Title: Plantaris muscle proteins in rats bearing Walker 256 tumours compared with healthy rats

Walker 256 carcinosarcoma implanted in rats grows quickly and causes severe cancer cachexia, with loss of muscle mass and a strong systemic inflammatory response. Plantaris muscle from sedentary tumour-bearing rats is compared here with that of sedentary healthy rats.

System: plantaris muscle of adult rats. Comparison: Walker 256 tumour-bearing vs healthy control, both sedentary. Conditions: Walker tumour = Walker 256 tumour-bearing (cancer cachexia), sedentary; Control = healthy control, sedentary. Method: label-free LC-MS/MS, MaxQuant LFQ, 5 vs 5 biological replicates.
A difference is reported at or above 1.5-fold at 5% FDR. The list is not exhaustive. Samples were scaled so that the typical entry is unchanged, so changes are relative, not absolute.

Of 1118 proteins compared, 2 were higher and none lower in “Walker tumour” than in “Control”.

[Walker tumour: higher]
Gene	Protein name	Fold
Kng1l1	T-kininogen 2	8.9×
Serpina3n	Serine protease inhibitor A3N	4.8×

T-kininogen, the major acute-phase protein of the rat, and the serine protease inhibitor A3N stand out as raised. Both are abundant in plasma during inflammation, so some of the signal may come from blood and interstitial fluid in the muscle rather than from the muscle fibres themselves.